Drosophila melanogaster Dmel\CG11970 BcDNA.LD23876

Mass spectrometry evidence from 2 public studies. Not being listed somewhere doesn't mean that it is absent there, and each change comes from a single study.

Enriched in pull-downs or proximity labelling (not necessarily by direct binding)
- DNA pull-downs of in vitro assembled chromatin from Drosophila melanogaster embryo extract incubated with adult head nuclear extract | meta-loop anchor L34_A39 DNA vs control DNA pull-down | 2.4× (n=3)
- DNA pull-downs of in vitro assembled chromatin from Drosophila melanogaster embryo extract incubated with adult head nuclear extract | meta-loop anchor L34_A42 DNA vs control DNA pull-down | 3.4× (n=3)
- DNA pull-downs of in vitro assembled chromatin from Drosophila melanogaster embryo extract incubated with adult head nuclear extract | meta-loop anchor L24_A28 DNA vs control DNA pull-down | 2.6× (n=3)
- DNA pull-downs of in vitro assembled chromatin from Drosophila melanogaster embryo extract incubated with adult head nuclear extract | meta-loop anchor L24_A32 DNA vs control DNA pull-down | 2.4× (n=3)
- nuclear extracts of Drosophila S2 cells | hangover-GFP anti-GFP IP vs untagged control anti-GFP IP | 26× (n=3)